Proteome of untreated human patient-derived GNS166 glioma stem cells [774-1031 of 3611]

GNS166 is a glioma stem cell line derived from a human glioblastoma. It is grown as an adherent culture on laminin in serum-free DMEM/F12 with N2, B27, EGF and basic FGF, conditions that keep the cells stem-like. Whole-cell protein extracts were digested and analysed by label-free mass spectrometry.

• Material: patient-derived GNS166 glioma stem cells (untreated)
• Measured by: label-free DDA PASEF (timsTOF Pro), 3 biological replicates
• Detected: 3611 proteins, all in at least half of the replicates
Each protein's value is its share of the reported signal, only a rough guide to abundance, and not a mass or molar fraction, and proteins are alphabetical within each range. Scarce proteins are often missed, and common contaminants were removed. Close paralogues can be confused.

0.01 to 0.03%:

| Gene | Accession |
| --- | --- |
| AARS1 | P49588 |
| ABCD3 | P28288 |
| ADRM1 | Q16186 |
| ADSL | P30566 |
| AFG3L2 | Q9Y4W6 |
| AK2 | P54819 |
| AP1G1 | O43747 |
| AP1M1 | Q9BXS5 |
| AP2A2 | O94973 |
| ARCN1 | P48444 |
| ARMCX3 | Q9UH62 |
| ATG3 | Q9NT62 |
| ATP2C1 | P98194 |
| ATP5MG | O75964 |
| ATP6V1B2 | P21281 |
| BAG6 | P46379 |
| BLMH | Q13867 |
| CACYBP | Q9HB71 |
| CALU | O43852 |
| CAMK2D | Q13557 |
| CAPZA2 | P47755 |
| CAT | P04040 |
| CDC5L | Q99459 |
| CDK17 | Q00537 |
| CDK4 | P11802 |
| CEND1 | Q8N111 |
| CHD4 | Q14839 |
| CHP1 | Q99653 |
| CIRBP | Q14011 |
| CMPK1 | P30085 |
| CNDP2 | Q96KP4 |
| COA3 | Q9Y2R0 |
| COL6A1 | P12109 |
| COMT | P21964 |
| COPB2 | P35606 |
| COPS2 | P61201 |
| COX4I1 | P13073 |
| CPSF6 | Q16630 |
| CPT1A | P50416 |
| CSNK2B | P67870 |
| CSRP2 | Q16527 |
| CUL4B | Q13620 |
| CYB5R1 | Q9UHQ9 |
| CYP51A1 | Q16850 |
| DAZAP1 | Q96EP5 |
| DCBLD2 | Q96PD2 |
| DCTN4 | Q9UJW0 |
| DDX1 | Q92499 |
| DNAJC7 | Q99615 |
| DNMT1 | P26358 |
| ECE1 | P42892 |
| ECI1 | P42126 |
| EEA1 | Q15075 |
| EGFR | P00533 |
| EIF2A | Q9BY44 |
| EIF3F | O00303 |
| EIF3H | O15372 |
| EIF3J | O75822 |
| EIF4A3 | P38919 |
| EML4 | Q9HC35 |
| ERAP1 | Q9NZ08 |
| ERO1A | Q96HE7 |
| ESYT2 | A0FGR8 |
| ETF1 | P62495 |
| ETFA | P13804 |
| ETFB | P38117 |
| EWSR1 | Q01844 |
| FADS2 | O95864 |
| FAM120A | Q9NZB2 |
| FARSA | Q9Y285 |
| FBL | P22087 |
| FIP1L1 | Q6UN15 |
| FKBP3 | Q00688 |
| FXR1 | P51114 |
| G3BP2 | Q9UN86 |
| GADD45GIP1 | Q8TAE8 |
| GAPVD1 | Q14C86 |
| GAR1 | Q9NY12 |
| GARS1 | P41250 |
| GART | P22102 |
| GCLM | P48507 |
| GLG1 | Q92896 |
| GLS | O94925 |
| GLUD1 | P00367 |
| GNA11 | P29992 |
| GNS | P15586 |
| GSN | P06396 |
| GSTK1 | Q9Y2Q3 |
| H3C1 | P68431 |
| HARS1 | P12081 |
| HCCS | P53701 |
| HLA-B | P01889 |
| HMGB3 | O15347 |
| HNRNPF | P52597 |
| HPCAL1 | P37235 |
| HSD17B10 | Q99714 |
| HSDL2 | Q6YN16 |
| IARS2 | Q9NSE4 |
| IGF2R | P11717 |
| IGFBP7 | Q16270 |
| IMPDH2 | P12268 |
| ITGAV | P06756 |
| ITGB4 | P16144 |
| KHSRP | Q92945 |
| KIF4A | O95239 |
| KIF5B | P33176 |
| KYAT3 | Q6YP21 |
| LBR | Q14739 |
| LMO7 | Q8WWI1 |
| LRRC8A | Q8IWT6 |
| LSM4 | Q9Y4Z0 |
| MARCKS | P29966 |
| METAP2 | P50579 |
| MKI67 | P46013 |
| MRPL4 | Q9BYD3 |
| MRPL9 | Q9BYD2 |
| MRPS17 | Q9Y2R5 |
| MRPS27 | Q92552 |
| MRPS34 | P82930 |
| MRPS7 | Q9Y2R9 |
| MRPS9 | P82933 |
| MSH6 | P52701 |
| MT-ATP8 | P03928 |
| MTREX | P42285 |
| MYBBP1A | Q9BQG0 |
| MYL12A | P19105 |
| NAMPT | P43490 |
| NANS | Q9NR45 |
| NAP1L4 | Q99733 |
| NCLN | Q969V3 |
| NDUFS1 | P28331 |
| NDUFS5 | O43920 |
| NF2 | P35240 |
| NIPSNAP1 | Q9BPW8 |
| NSUN2 | Q08J23 |
| NT5DC2 | Q9H857 |
| NT5DC3 | Q86UY8 |
| NT5E | P21589 |
| NUCB2 | P80303 |
| NUDC | Q9Y266 |
| NUDT21 | O43809 |
| NUMA1 | Q14980 |
| NUP133 | Q8WUM0 |
| NUP155 | O75694 |
| NUP205 | Q92621 |
| NUP93 | Q8N1F7 |
| OCIAD1 | Q9NX40 |
| OSBPL8 | Q9BZF1 |
| OTUB1 | Q96FW1 |
| OXCT1 | P55809 |
| OXSR1 | O95747 |
| P3H1 | Q32P28 |
| PAK1IP1 | Q9NWT1 |
| PBK | Q96KB5 |
| PDS5B | Q9NTI5 |
| PFKM | P08237 |
| PHGDH | O43175 |
| PICALM | Q13492 |
| PIGK | Q92643 |
| PLAA | Q9Y263 |
| PLOD1 | Q02809 |
| POFUT1 | Q9H488 |
| POLR2B | P30876 |
| PPA1 | Q15181 |
| PPA2 | Q9H2U2 |
| PPP1CB | P62140 |
| PRPF40A | O75400 |
| PRRC2C | Q9Y520 |
| PRXL2A | Q9BRX8 |
| PSMC3 | P17980 |
| PSMD1 | Q99460 |
| PSMD12 | O00232 |
| PSMD8 | P48556 |
| PSME2 | Q9UL46 |
| PSME3 | P61289 |
| PTPA | Q15257 |
| PURB | Q96QR8 |
| PYGL | P06737 |
| RAB10 | P61026 |
| RAB18 | Q9NP72 |
| RAB21 | Q9UL25 |
| RBM8A | Q9Y5S9 |
| RBMX | P38159 |
| RCC2 | Q9P258 |
| RCN1 | Q15293 |
| RDX | P35241 |
| RFC4 | P35249 |
| RHOG | P84095 |
| RIC8A | Q9NPQ8 |
| RNPEP | Q9H4A4 |
| RNPS1 | Q15287 |
| RPRD1B | Q9NQG5 |
| RPS12 | P25398 |
| RRM1 | P23921 |
| RSL1D1 | O76021 |
| RTCB | Q9Y3I0 |
| RTN3 | O95197 |
| S100A13 | Q99584 |
| SAE1 | Q9UBE0 |
| SARNP | P82979 |
| SART3 | Q15020 |
| SCFD1 | Q8WVM8 |
| SCRN1 | Q12765 |
| SDHA | P31040 |
| SEC13 | P55735 |
| SEC24C | P53992 |
| SEC61B | P60468 |
| SERPINB1 | P30740 |
| SERPINB6 | P35237 |
| SIN3A | Q96ST3 |
| SLC25A13 | Q9UJS0 |
| SMARCA5 | O60264 |
| SMC3 | Q9UQE7 |
| SNX1 | Q13596 |
| SNX2 | O60749 |
| SOD2 | P04179 |
| SPARC | P09486 |
| SPCS2 | Q15005 |
| SRP68 | Q9UHB9 |
| SRSF11 | Q05519 |
| SRSF9 | Q13242 |
| STMN1 | P16949 |
| STRAP | Q9Y3F4 |
| SUB1 | P53999 |
| SUCLA2 | Q9P2R7 |
| SUN1 | O94901 |
| SWAP70 | Q9UH65 |
| TACO1 | Q9BSH4 |
| TAP1 | Q03518 |
| TAPBP | O15533 |
| TARDBP | Q13148 |
| TCOF1 | Q13428 |
| TFAM | Q00059 |
| TIMM50 | Q3ZCQ8 |
| TM9SF2 | Q99805 |
| TM9SF4 | Q92544 |
| TMPO | P42166 |
| TMX3 | Q96JJ7 |
| TPM4 | P67936 |
| TPR | P12270 |
| TPT1 | P13693 |
| TRA2A | Q13595 |
| TRMT10C | Q7L0Y3 |
| TSG101 | Q99816 |
| TUBB2B | Q9BVA1 |
| TWF1 | Q12792 |
| UBA6 | A0AVT1 |
| UBAP2L | Q14157 |
| UFD1 | Q92890 |
| UFL1 | O94874 |
| UGGT1 | Q9NYU2 |
| UPF1 | Q92900 |
| UQCRQ | O14949 |
| VBP1 | P61758 |
| WARS1 | P23381 |
| XPNPEP1 | Q9NQW7 |
| XPOT | O43592 |
| ZFR | Q96KR1 |